JEQ12_010914, 40S ribosomal protein S12 in Ovis aries

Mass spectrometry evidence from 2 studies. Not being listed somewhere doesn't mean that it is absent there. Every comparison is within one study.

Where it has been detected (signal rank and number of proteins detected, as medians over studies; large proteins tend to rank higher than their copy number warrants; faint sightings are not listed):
• lymphatic muscle cells	no. 160 of 770 (1 study)

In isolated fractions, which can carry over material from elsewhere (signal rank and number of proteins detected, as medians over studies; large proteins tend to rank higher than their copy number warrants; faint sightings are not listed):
• amniotic epithelial cells, microvesicle-depleted culture medium	no. 230 of 2100 (1 study)
• amniotic epithelial cells, culture medium	no. 320 of 2400 (1 study)